## LSM2, U6 snRNA-associated Sm-like protein LSm2 in Cavia porcellus [H0VZ22]

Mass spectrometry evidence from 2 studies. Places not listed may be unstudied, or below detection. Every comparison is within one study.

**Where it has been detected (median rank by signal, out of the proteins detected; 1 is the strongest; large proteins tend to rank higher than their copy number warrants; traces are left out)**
- retina; rank 2900 of 6600 (1 study)
- choroid; rank 2900 of 6700 (1 study)
- sclera; rank 3400 of 6100 (1 study)

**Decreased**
- aortic constriction plus isoproterenol heart failure vs sham control — left ventricle free wall of guinea pig hearts — 1.4× (n=4)